## Oryza sativa Probable 5'-adenylylsulfate reductase 1, chloroplastic (APR1) [Q6Z4A7]

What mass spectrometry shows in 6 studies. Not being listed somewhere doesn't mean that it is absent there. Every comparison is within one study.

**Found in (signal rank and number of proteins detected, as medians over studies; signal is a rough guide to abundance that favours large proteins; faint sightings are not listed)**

* leaf	#1200 of 6200 (5 studies, 400 to 3200)
* seed	#1700 of 6000 (1 study)
* leaf (Oryza sativa with Magnaporthe oryzae)	#1300 of 2300 (1 study)
* seedling	#1900 of 4200 (1 study)

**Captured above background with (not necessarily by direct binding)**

* pull-downs from native extracts of 2-week-old rice seedlings; pull-down from GPX1-overexpressing line vs wild type: 2.9× (n=3)

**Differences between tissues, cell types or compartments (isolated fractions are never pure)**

* Oryza sativa; seed vs leaf: 2.2× higher (n=3)